# Sus scrofa TANK binding kinase 1 (TBK1)

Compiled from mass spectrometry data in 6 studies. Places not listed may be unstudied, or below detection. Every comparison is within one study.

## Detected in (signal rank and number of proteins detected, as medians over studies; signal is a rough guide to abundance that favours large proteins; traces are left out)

pancreatic ductal organoids	rank 3500 of 8300 (1 study)
pancreas	rank 3200 of 6000 (1 study)
cecum	rank 2500 of 3500 (1 study)
endometrium	rank 3500 of 5100 (1 study)
lung	rank 4100 of 6100 (1 study)
anterior pituitary cells	rank 4400 of 6400 (1 study)